Bos taurus Cartilage acidic protein 1 (CRTAC1)

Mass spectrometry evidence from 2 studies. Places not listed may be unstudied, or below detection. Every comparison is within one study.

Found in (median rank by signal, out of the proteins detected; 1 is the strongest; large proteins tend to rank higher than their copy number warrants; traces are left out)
  kefir (microbial community with Bos taurus) — rank 170 of 390 (1 study)
  milk — rank 200 of 400 (1 study)
  vitreous humor — rank 410 of 1200 (1 study)
  cottage cheese (microbial community with Bos taurus) — rank 330 of 700 (1 study)
  Brie cheese (microbial community with Bos taurus) — rank 710 of 1400 (1 study)